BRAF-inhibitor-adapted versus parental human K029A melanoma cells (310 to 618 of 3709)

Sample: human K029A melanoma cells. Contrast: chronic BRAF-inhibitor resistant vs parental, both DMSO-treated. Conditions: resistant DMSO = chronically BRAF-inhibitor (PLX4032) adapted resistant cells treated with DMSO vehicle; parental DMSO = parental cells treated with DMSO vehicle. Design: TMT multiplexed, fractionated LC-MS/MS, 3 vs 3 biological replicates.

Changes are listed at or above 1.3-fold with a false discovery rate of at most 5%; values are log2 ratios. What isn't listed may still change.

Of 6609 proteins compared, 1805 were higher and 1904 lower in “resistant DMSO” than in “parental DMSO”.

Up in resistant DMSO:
AKR1C1 (Aldo-keto reductase family 1 member C1): +2.8, 3/3 agree; PTPRF (Receptor-type tyrosine-protein phosphatase F): +2.8, 3/3 agree; CDK14 (Cyclin-dependent kinase 14): +2.8, 3/3 agree; SULT1A3 (Sulfotransferase 1A3): +2.8, 3/3 agree; UNC13D (Protein unc-13 homolog D): +2.8, 3/3 agree; KRT18 (Keratin, type I cytoskeletal 18): +2.7, 3/3 agree; SLC12A7 (Solute carrier family 12 member 7): +2.7, 3/3 agree; S100A6 (Protein S100-A6): +2.7, 3/3 agree; CSPG4 (Chondroitin sulfate proteoglycan 4): +2.7, 3/3 agree; ALCAM (CD166 antigen): +2.7, 3/3 agree; PMEPA1 (Protein TMEPAI): +2.6, 3/3 agree; EGFR (Epidermal growth factor receptor): +2.6, 3/3 agree; COL4A2 (Collagen alpha-2(IV) chain): +2.6, 3/3 agree; ITGA1 (Integrin alpha-1): +2.6, 3/3 agree; MGST1 (Microsomal glutathione S-transferase 1): +2.6, 3/3 agree; IGFBP4 (Insulin-like growth factor-binding protein 4): +2.6, 3/3 agree; ELAVL2 (ELAV-like protein): +2.6, 3/3 agree; CEMIP (Cell migration-inducing and hyaluronan-binding protein): +2.6, 3/3 agree; AMOTL1 (Angiomotin-like protein 1): +2.6, 3/3 agree; PRNP (Major prion protein): +2.6, 3/3 agree; ARHGAP4 (Rho GTPase-activating protein 4): +2.6, 3/3 agree; JUNB (Transcription factor JunB): +2.6, 3/3 agree.
AJUBA (LIM domain-containing protein ajuba): +2.6, 3/3 agree; PLEKHG5 (Pleckstrin homology domain-containing family G member 5): +2.6, 3/3 agree; EPHA7 (Ephrin type-A receptor 7): +2.6, 3/3 agree; MAP1B (Microtubule-associated protein 1B): +2.6, 3/3 agree; TNFRSF21 (Tumor necrosis factor receptor superfamily member 21): +2.6, 3/3 agree; BCL9L (B-cell CLL/lymphoma 9-like protein): +2.6, 3/3 agree; TGFB1 (Transforming growth factor beta-1 proprotein): +2.5, 3/3 agree; APC (Adenomatous polyposis coli protein): +2.5, 3/3 agree; PRSS23 (Serine protease 23): +2.5, 3/3 agree; NEXN (Nexilin): +2.5, 3/3 agree; MX2 (Interferon-induced GTP-binding protein Mx2): +2.5, 3/3 agree; PKP3 (Plakophilin-3): +2.5, 3/3 agree; GSTM3 (Glutathione S-transferase Mu 3): +2.5, 3/3 agree; PALM2-AKAP2 (PALM2-AKAP2 readthrough): +2.5, 3/3 agree; SUOX (Sulfite oxidase, mitochondrial): +2.5, 3/3 agree; LAMA5 (Laminin subunit alpha-5): +2.5, 3/3 agree; UBASH3B (Ubiquitin-associated and SH3 domain-containing protein B): +2.5, 3/3 agree; HOMER3 (Homer protein homolog 3): +2.5, 3/3 agree; PLAT (Tissue-type plasminogen activator): +2.5, 3/3 agree; TMEM132A (Transmembrane protein 132A): +2.5, 3/3 agree; DGKA (Diacylglycerol kinase alpha): +2.5, 3/3 agree; PPP1R9A (Neurabin-1): +2.5, 3/3 agree.
RPL22L1 (60S ribosomal protein L22-like 1): +2.4, 3/3 agree; ATL3 (Atlastin-3): +2.4, 3/3 agree; FOXC1 (Forkhead box protein C1): +2.4, 3/3 agree; CAVIN1 (Caveolae-associated protein 1): +2.4, 3/3 agree; IRS2 (Insulin receptor substrate 2): +2.4, 3/3 agree; ZEB1 (Zinc finger E-box-binding homeobox 1): +2.4, 3/3 agree; FOXC2 (Forkhead box protein C2): +2.4, 3/3 agree; P3H3 (Prolyl 3-hydroxylase 3): +2.4, 3/3 agree; PLEC (Plectin): +2.4, 3/3 agree; LAMA4 (Laminin subunit alpha-4): +2.3, 3/3 agree; CDC42EP2 (Cdc42 effector protein 2): +2.3, 3/3 agree; CALB2 (Calretinin): +2.3, 3/3 agree; MISP (Mitotic interactor and substrate of PLK1): +2.3, 3/3 agree; TP53I3 (Quinone oxidoreductase PIG3): +2.3, 3/3 agree; TATDN1 (Putative deoxyribonuclease TATDN1): +2.3, 3/3 agree; ALDH1A2 (Retinal dehydrogenase 2): +2.3, 3/3 agree; SMCR8 (Guanine nucleotide exchange protein SMCR8): +2.3, 3/3 agree; VGF (Neurosecretory protein VGF): +2.2, 3/3 agree; GULP1 (PTB domain-containing engulfment adapter protein 1): +2.2, 3/3 agree; SLC5A3 (Sodium/myo-inositol cotransporter): +2.2, 3/3 agree; NDRG1 (Protein NDRG1): +2.2, 3/3 agree; TIMP3 (Metalloproteinase inhibitor 3): +2.2, 3/3 agree.
SNX24 (Sorting nexin-24): +2.2, 3/3 agree; RBMS2 (RNA-binding motif, single-stranded-interacting protein 2): +2.2, 3/3 agree; EHD2 (EH domain-containing protein 2): +2.2, 3/3 agree; MLKL (Mixed lineage kinase domain-like protein): +2.2, 3/3 agree; TRHDE (Thyrotropin-releasing hormone-degrading ectoenzyme): +2.2, 3/3 agree; EFNB2 (Ephrin-B2): +2.2, 3/3 agree; EPHA2 (Ephrin type-A receptor 2): +2.2, 3/3 agree; NT5C (5'(3')-deoxyribonucleotidase, cytosolic type): +2.2, 3/3 agree; USP11 (Ubiquitin carboxyl-terminal hydrolase 11): +2.1, 3/3 agree; TNC (Tenascin): +2.1, 3/3 agree; NDFIP1 (NEDD4 family-interacting protein 1): +2.1, 3/3 agree; LRATD2 (Protein LRATD2): +2.1, 3/3 agree; PRKCA (Protein kinase C alpha type): +2.1, 3/3 agree; GSPT2 (Eukaryotic peptide chain release factor GTP-binding subunit ERF3B): +2.1, 3/3 agree; IQCJ-SCHIP1 (IQCJ-SCHIP1 readthrough transcript protein): +2.1, 3/3 agree; CACNA2D1 (Voltage-dependent calcium channel subunit alpha-2/delta-1): +2.1, 3/3 agree; AKAP12 (A-kinase anchor protein 12): +2.1, 3/3 agree; TNS2 (Tensin-2): +2.1, 3/3 agree; AMOTL2 (Angiomotin-like protein 2): +2.1, 3/3 agree; CORO1A (Coronin-1A): +2.1, 3/3 agree; IGFBP3 (Insulin-like growth factor-binding protein 3): +2.1, 3/3 agree; PITPNC1 (Cytoplasmic phosphatidylinositol transfer protein 1): +2.1, 3/3 agree.
SYNJ2 (Synaptojanin-2): +2.1, 3/3 agree; CAV2 (Caveolin-2): +2.1, 3/3 agree; PTS (6-pyruvoyl tetrahydrobiopterin synthase): +2.1, 3/3 agree; IRAK1 (Interleukin-1 receptor-associated kinase 1): +2.1, 3/3 agree; ADD2 (Beta-adducin): +2.1, 3/3 agree; GFPT2 (Glutamine--fructose-6-phosphate aminotransferase [isomerizing] 2): +2.1, 3/3 agree; SYNPO (Synaptopodin): +2.0, 3/3 agree; CCN2 (CCN family member 2): +2.0, 3/3 agree; COL5A2 (Collagen alpha-2(V) chain): +2.0, 3/3 agree; PREX1 (Phosphatidylinositol 3,4,5-trisphosphate-dependent Rac exchanger 1 protein): +2.0, 3/3 agree; FSD1 (Fibronectin type III and SPRY domain-containing protein 1): +2.0, 3/3 agree; UAP1 (UDP-N-acetylhexosamine pyrophosphorylase): +2.0, 3/3 agree; MT1X (Metallothionein-1X): +2.0, 3/3 agree; EEF1AKMT1 (EEF1A lysine methyltransferase 1): +2.0, 3/3 agree; MTSS2 (Protein MTSS 2): +2.0, 3/3 agree; SERPINE2 (Glia-derived nexin): +2.0, 3/3 agree; L1CAM (Neural cell adhesion molecule L1): +2.0, 3/3 agree; ANTXR1 (Anthrax toxin receptor 1): +2.0, 3/3 agree; E2F4 (Transcription factor E2F4): +2.0, 3/3 agree; ITGA2 (Integrin alpha-2): +2.0, 3/3 agree; INHBA (Inhibin beta A chain): +2.0, 3/3 agree; ZFP36L1 (mRNA decay activator protein ZFP36L1): +2.0, 3/3 agree.
NID1 (Nidogen-1): +2.0, 3/3 agree; FOSL2 (Fos-related antigen 2): +2.0, 3/3 agree; AHNAK2 (Protein AHNAK2): +1.9, 3/3 agree; SLC44A2 (Choline transporter-like protein 2): +1.9, 3/3 agree; ANKRD50 (Ankyrin repeat domain-containing protein 50): +1.9, 3/3 agree; LAMB1 (Laminin subunit beta-1): +1.9, 3/3 agree; TNIP1 (TNFAIP3-interacting protein 1): +1.9, 3/3 agree; RAD18 (E3 ubiquitin-protein ligase RAD18): +1.9, 3/3 agree; CAPN5 (Calpain-5): +1.9, 3/3 agree; TGFBR2 (TGF-beta receptor type-2): +1.9, 3/3 agree; STARD13 (StAR-related lipid transfer protein 13): +1.9, 3/3 agree; TENM2 (Teneurin-2): +1.9, 3/3 agree; RNF24 (RING finger protein 24): +1.9, 3/3 agree; DNMBP (Dynamin-binding protein): +1.9, 3/3 agree; SEMA7A (Semaphorin-7A): +1.9, 3/3 agree; PDLIM4 (PDZ and LIM domain protein 4): +1.9, 3/3 agree; ZCCHC24 (Zinc finger CCHC domain-containing protein 24): +1.9, 3/3 agree; SLC38A2 (Sodium-coupled neutral amino acid symporter 2): +1.9, 3/3 agree; PM20D2 (Xaa-Arg dipeptidase): +1.9, 3/3 agree; SMTN (Smoothelin): +1.9, 3/3 agree; ADAMTS4 (A disintegrin and metalloproteinase with thrombospondin motifs 4): +1.9, 3/3 agree; TBX3 (T-box transcription factor TBX3): +1.9, 3/3 agree.
SLCO4A1 (Solute carrier organic anion transporter family member 4A1): +1.9, 3/3 agree; AHNAK (Neuroblast differentiation-associated protein AHNAK): +1.9, 3/3 agree; LPCAT2 (Lysophosphatidylcholine acyltransferase 2): +1.9, 3/3 agree; ANK3 (Ankyrin-3): +1.9, 3/3 agree; SPRY2 (Protein sprouty homolog 2): +1.8, 3/3 agree; HAPLN1 (Hyaluronan and proteoglycan link protein 1): +1.8, 3/3 agree; LAMC1 (Laminin subunit gamma-1): +1.8, 3/3 agree; DDAH1 (N(G),N(G)-dimethylarginine dimethylaminohydrolase 1): +1.8, 3/3 agree; BIN3 (Bridging integrator 3): +1.8, 3/3 agree; TUBE1 (Tubulin epsilon chain): +1.8, 3/3 agree; PNP (Purine nucleoside phosphorylase): +1.8, 3/3 agree; LRIG3 (Leucine-rich repeats and immunoglobulin-like domains protein 3): +1.8, 3/3 agree; TNFAIP2 (Tumor necrosis factor alpha-induced protein 2): +1.8, 3/3 agree; SH3BGRL3 (SH3 domain-binding glutamic acid-rich-like protein 3): +1.8, 3/3 agree; SRPRA (Signal recognition particle receptor subunit alpha): +1.8, 3/3 agree; SEMA3C (Semaphorin-3C): +1.8, 3/3 agree; CEMIP2 (Cell surface hyaluronidase CEMIP2): +1.8, 3/3 agree; TOM1L2 (TOM1-like protein 2): +1.8, 3/3 agree; DOCK5 (Dedicator of cytokinesis protein 5): +1.8, 3/3 agree; LYAR (Cell growth-regulating nucleolar protein): +1.8, 3/3 agree; ZYX (Zyxin): +1.8, 3/3 agree; DPYSL2 (Dihydropyrimidinase-related protein 2): +1.8, 3/3 agree.

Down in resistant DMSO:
PRKD3 (Serine/threonine-protein kinase D3): -2.7, 3/3 agree; BMPR2 (Bone morphogenetic protein receptor type-2): -2.7, 3/3 agree; SOWAHC (Ankyrin repeat domain-containing protein SOWAHC): -2.7, 3/3 agree; SLC19A2 (Thiamine transporter 1): -2.7, 3/3 agree; STX7 (Syntaxin-7): -2.7, 3/3 agree; DNMT3A (DNA (cytosine-5)-methyltransferase 3A): -2.6, 3/3 agree; SLC1A4 (Neutral amino acid transporter A): -2.6, 3/3 agree; VLDLR (Very low-density lipoprotein receptor): -2.6, 3/3 agree; IDH1 (Isocitrate dehydrogenase [NADP] cytoplasmic): -2.6, 3/3 agree; SNCA (Alpha-synuclein): -2.6, 3/3 agree; ASRGL1 (Isoaspartyl peptidase/L-asparaginase): -2.6, 3/3 agree; LRP4 (Low-density lipoprotein receptor-related protein 4): -2.6, 3/3 agree; RGS20 (Regulator of G-protein signaling 20): -2.6, 3/3 agree; CASP10 (Caspase-10): -2.6, 3/3 agree; RLBP1 (Retinaldehyde-binding protein 1): -2.6, 3/3 agree.
FDFT1 (Squalene synthase): -2.6, 3/3 agree; GJB1 (Gap junction beta-1 protein): -2.5, 3/3 agree; EFHD1 (EF-hand domain-containing protein D1): -2.5, 3/3 agree; TMEM51 (Transmembrane protein 51): -2.5, 3/3 agree; DHCR24 (Delta(24)-sterol reductase): -2.5, 3/3 agree; FAH (Fumarylacetoacetase): -2.5, 3/3 agree; ATOX1 (Copper transport protein ATOX1): -2.5, 3/3 agree; SOAT1 (Sterol O-acyltransferase 1): -2.5, 3/3 agree; CPNE2 (Copine-2): -2.5, 3/3 agree; SLC67A1 (Solute carrier family 67 member A1): -2.5, 3/3 agree; MGST3 (Microsomal glutathione S-transferase 3): -2.5, 3/3 agree; TIMP2 (Metalloproteinase inhibitor 2): -2.4, 3/3 agree; CLCN7 (H(+)/Cl(-) exchange transporter 7): -2.4, 3/3 agree; MSRB2 (Methionine-R-sulfoxide reductase B2, mitochondrial): -2.4, 3/3 agree; DPP7 (Dipeptidyl peptidase 2): -2.4, 3/3 agree.
TTYH3 (Protein tweety homolog 3): -2.4, 3/3 agree; ANKRD44 (Serine/threonine-protein phosphatase 6 regulatory ankyrin repeat subunit B): -2.4, 3/3 agree; IRF5 (Interferon regulatory factor 5): -2.4, 3/3 agree; TOM1 (Target of Myb1 membrane trafficking protein): -2.4, 3/3 agree; TDRD7 (Tudor domain-containing protein 7): -2.4, 3/3 agree; SETX (Probable helicase senataxin): -2.4, 3/3 agree; HEBP1 (Heme-binding protein 1): -2.4, 3/3 agree; CTSZ (Cathepsin Z): -2.4, 3/3 agree; SEPTIN5 (HCG2002594, isoform CRA_c): -2.4, 3/3 agree; OAS1 (2'-5'-oligoadenylate synthase 1): -2.4, 3/3 agree; MSI2 (RNA-binding protein Musashi homolog 2): -2.3, 3/3 agree; CEP131 (Centrosomal protein of 131 kDa): -2.3, 3/3 agree; IDH2 (Isocitrate dehydrogenase [NADP], mitochondrial): -2.3, 3/3 agree; GSTT2B (Glutathione S-transferase theta-2B): -2.3, 3/3 agree; STIM1 (STIM1L): -2.3, 3/3 agree.
CHMP1B (Charged multivesicular body protein 1b): -2.3, 3/3 agree; SEMA4C (Semaphorin-4C): -2.3, 3/3 agree; GGA1 (ADP-ribosylation factor-binding protein GGA1): -2.3, 3/3 agree; SCARB1 (Scavenger receptor class B member 1): -2.3, 3/3 agree; SH3BP4 (SH3 domain-binding protein 4): -2.3, 3/3 agree; BIRC7 (Baculoviral IAP repeat-containing protein 7): -2.3, 3/3 agree; GSTM2 (Glutathione S-transferase Mu 2): -2.3, 3/3 agree; RAB6B (Ras-related protein Rab-6B): -2.3, 3/3 agree; EHHADH (Peroxisomal bifunctional enzyme): -2.3, 3/3 agree; KRT19 (Keratin, type I cytoskeletal 19): -2.3, 3/3 agree; LMF2 (Lipase maturation factor 2): -2.3, 3/3 agree; HPS3 (BLOC-2 complex member HPS3): -2.2, 3/3 agree; TBC1D7 (TBC1 domain family member 7): -2.2, 3/3 agree; SLC11A2 (Natural resistance-associated macrophage protein 2): -2.2, 3/3 agree; RETREG1 (Reticulophagy regulator 1): -2.2, 3/3 agree.
CTSS (Cathepsin S): -2.2, 3/3 agree; DOCK10 (Dedicator of cytokinesis protein 10): -2.2, 3/3 agree; ACSS1 (Acetyl-coenzyme A synthetase 2-like, mitochondrial): -2.2, 3/3 agree; PECR (Peroxisomal trans-2-enoyl-CoA reductase): -2.2, 3/3 agree; NDN (Necdin): -2.2, 3/3 agree; NAGA (Alpha-N-acetylgalactosaminidase): -2.2, 3/3 agree; RCAN3 (Calcipressin-3): -2.2, 3/3 agree; OSBPL1A (Oxysterol-binding protein-related protein 1): -2.2, 3/3 agree; FARP1 (FERM, ARHGEF and pleckstrin domain-containing protein 1): -2.2, 3/3 agree; ENO2 (Gamma-enolase): -2.2, 3/3 agree; HAGHL (Hydroxyacylglutathione hydrolase-like protein): -2.2, 3/3 agree; RMDN2 (Regulator of microtubule dynamics protein 2): -2.2, 3/3 agree; PIK3CD (Phosphatidylinositol 4,5-bisphosphate 3-kinase catalytic subunit): -2.2, 3/3 agree; EPG5 (Ectopic P granules protein 5 homolog): -2.2, 3/3 agree; RETSAT (All-trans-retinol 13,14-reductase): -2.2, 3/3 agree.
PTGR1 (Prostaglandin reductase 1): -2.2, 3/3 agree; SORT1 (Sortilin): -2.2, 3/3 agree; SGK3 (Serine/threonine-protein kinase Sgk3): -2.2, 3/3 agree; IGSF3 (Immunoglobulin superfamily member 3): -2.2, 3/3 agree; BRSK1 (Serine/threonine-protein kinase BRSK1): -2.2, 3/3 agree; GLA (Alpha-galactosidase A): -2.2, 3/3 agree; UPP1 (Uridine phosphorylase 1): -2.2, 3/3 agree; TEX2 (Testis-expressed protein 2): -2.1, 3/3 agree; BLVRB (Flavin reductase (NADPH)): -2.1, 3/3 agree; NQO1 (NAD(P)H dehydrogenase [quinone] 1): -2.1, 3/3 agree; HABP4 (Intracellular hyaluronan-binding protein 4): -2.1, 3/3 agree; NUP210 (Nuclear pore membrane glycoprotein 210): -2.1, 3/3 agree; DUSP10 (Dual specificity protein phosphatase 10): -2.1, 3/3 agree; BPHL (Serine hydrolase BPHL): -2.1, 3/3 agree; ABCC5 (ATP-binding cassette sub-family C member 5): -2.1, 3/3 agree.
RGS10 (Regulator of G-protein signaling 10): -2.1, 3/3 agree; HSDL1 (Inactive hydroxysteroid dehydrogenase-like protein 1): -2.1, 3/3 agree; GPAT4 (Glycerol-3-phosphate acyltransferase 4): -2.1, 3/3 agree; HEXA (Beta-hexosaminidase): -2.1, 3/3 agree; GGH (Gamma-glutamyl hydrolase): -2.1, 3/3 agree; PLCB4 (1-phosphatidylinositol 4,5-bisphosphate phosphodiesterase beta-4): -2.1, 3/3 agree; MPP1 (55 kDa erythrocyte membrane protein): -2.1, 3/3 agree; ATP7A (Copper-transporting ATPase 1): -2.1, 3/3 agree; GSTO1 (Glutathione S-transferase omega-1): -2.1, 3/3 agree; PDE4D (3',5'-cyclic-AMP phosphodiesterase 4D): -2.1, 3/3 agree; POR (NADPH--cytochrome P450 reductase): -2.1, 3/3 agree; DOCK9 (Dedicator of cytokinesis protein 9): -2.1, 3/3 agree; PIR (Pirin): -2.1, 3/3 agree; SREBF2 (Sterol regulatory element-binding protein 2): -2.1, 3/3 agree; SERINC5 (Serine incorporator 5): -2.1, 3/3 agree.
PLSCR1 (Phospholipid scramblase 1): -2.0, 3/3 agree; CTH (Cystathionine gamma-lyase): -2.0, 3/3 agree; FOXO1 (Forkhead box protein O1): -2.0, 3/3 agree; ACO2 (Aconitate hydratase, mitochondrial): -2.0, 3/3 agree; SIPA1L2 (Signal-induced proliferation-associated 1-like protein 2): -2.0, 3/3 agree; MFGE8 (Lactadherin): -2.0, 3/3 agree; BCL2L13 (Bcl-2-like protein 13): -2.0, 3/3 agree; PFKFB2 (6-phosphofructo-2-kinase/fructose-2,6-bisphosphatase 2): -2.0, 3/3 agree; OPTN (Optineurin): -2.0, 3/3 agree; CBLB (E3 ubiquitin-protein ligase CBL-B): -2.0, 3/3 agree; PDK3 ([Pyruvate dehydrogenase (acetyl-transferring)] kinase isozyme 3, mitochondrial): -2.0, 3/3 agree; IGFBP7 (Insulin-like growth factor-binding protein 7): -2.0, 3/3 agree; SDF4 (45 kDa calcium-binding protein): -2.0, 3/3 agree; STARD4 (StAR-related lipid transfer protein 4): -2.0, 3/3 agree; LPIN1 (Phosphatidate phosphatase LPIN1): -2.0, 3/3 agree.
ATP6V0A1 (V-type proton ATPase 116 kDa subunit a 1): -2.0, 3/3 agree; NHSL3 (NHS-like protein 3): -2.0, 3/3 agree; RUNX3 (Runt-related transcription factor 3): -2.0, 3/3 agree; TNFAIP3 (Tumor necrosis factor alpha-induced protein 3): -2.0, 3/3 agree; LGALSL (Galectin-related protein): -2.0, 3/3 agree; PEBP1 (Phosphatidylethanolamine-binding protein 1): -2.0, 3/3 agree; VAT1 (Synaptic vesicle membrane protein VAT-1 homolog): -2.0, 3/3 agree; CYBRD1 (Plasma membrane ascorbate-dependent reductase CYBRD1): -2.0, 3/3 agree; VWA8 (von Willebrand factor A domain-containing protein 8): -1.9, 3/3 agree; HDAC4 (Histone deacetylase 4): -1.9, 3/3 agree; PLA2G4A (Cytosolic phospholipase A2): -1.9, 3/3 agree; TOLLIP (Toll-interacting protein): -1.9, 3/3 agree; RAB9A (Ras-related protein Rab-9A): -1.9, 3/3 agree; SDF2L1 (Stromal cell-derived factor 2-like protein 1): -1.9, 3/3 agree; CD63 (CD63 antigen): -1.9, 3/3 agree.
SYNE2 (Nesprin-2): -1.9, 3/3 agree; SQLE (Squalene monooxygenase): -1.9, 3/3 agree; PASK (PAS domain-containing serine/threonine-protein kinase): -1.9, 3/3 agree; FAM210B (Protein FAM210B, mitochondrial): -1.9, 3/3 agree; GNPTG (N-acetylglucosamine-1-phosphotransferase subunit gamma): -1.9, 3/3 agree; JUP (Junction plakoglobin): -1.9, 3/3 agree; NF2 (Merlin): -1.9, 3/3 agree; SH3BGRL (Adapter SH3BGRL): -1.9, 3/3 agree; RETREG2 (Reticulophagy regulator 2): -1.9, 3/3 agree; LIMD1 (LIM domain-containing protein 1): -1.9, 3/3 agree; GLUL (Glutamine synthetase): -1.9, 3/3 agree; MARCKSL1 (MARCKS-related protein): -1.9, 3/3 agree; SWAP70 (Switch-associated protein 70): -1.9, 3/3 agree; TPP1 (Tripeptidyl-peptidase 1): -1.9, 3/3 agree; FSTL1 (Follistatin-related protein 1): -1.9, 3/3 agree.
DECR1 (2,4-dienoyl-CoA reductase [(3E)-enoyl-CoA-producing], mitochondrial): -1.9, 3/3 agree; LIMA1 (LIM domain and actin-binding protein 1): -1.9, 3/3 agree; TMC6 (Transmembrane channel-like protein 6): -1.9, 3/3 agree; MICB (MHC class I polypeptide-related sequence B): -1.9, 3/3 agree; PDLIM3 (PDZ and LIM domain protein 3): -1.9, 3/3 agree.